Bacillus subtilis mscL (Large-conductance mechanosensitive channel) [P94585]

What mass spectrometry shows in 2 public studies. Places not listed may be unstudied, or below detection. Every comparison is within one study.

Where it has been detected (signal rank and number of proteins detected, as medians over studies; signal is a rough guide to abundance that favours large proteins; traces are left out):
- cultured cells | rank 880 of 1600 (1 study)
- pellicle biofilm | rank 1500 of 2500 (1 study)

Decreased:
- 3% ethanol (60 min) vs untreated, in stressosome deletion strain, in Bacillus subtilis PY79 cells with clean deletion of rsbRA-rsbS and all other stressosome components: 1.6-fold (n=3)
- 3% ethanol (60 min) vs untreated, in rsbRA/rsbS stop-codon strain, in Bacillus subtilis PY79 cells with stop codons in rsbRA and rsbS and deletion of other stressosome components: 1.5-fold (n=3)
- 20 h vs 8 h of biofilm growth, in pellicle biofilm of Bacillus subtilis NCIB 3610: 2-fold (n=3)
- 32 h vs 8 h of biofilm growth, in pellicle biofilm of Bacillus subtilis NCIB 3610: 1.9-fold (n=3)